== Vibrio cholerae ispG (4-hydroxy-3-methylbut-2-en-1-yl diphosphate synthase (flavodoxin)) ==

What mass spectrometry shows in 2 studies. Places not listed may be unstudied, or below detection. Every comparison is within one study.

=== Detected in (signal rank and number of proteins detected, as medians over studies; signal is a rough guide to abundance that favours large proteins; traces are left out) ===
  cultured cells: no. 280 of 2200 (1 study)

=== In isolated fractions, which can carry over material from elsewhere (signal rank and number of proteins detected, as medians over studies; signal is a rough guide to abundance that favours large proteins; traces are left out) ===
  cultured cells, membranes: no. 430 of 1700 (1 study)

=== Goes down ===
  rpoN knockout vs wild type, in Vibrio cholerae cells: 1.4× (n=4)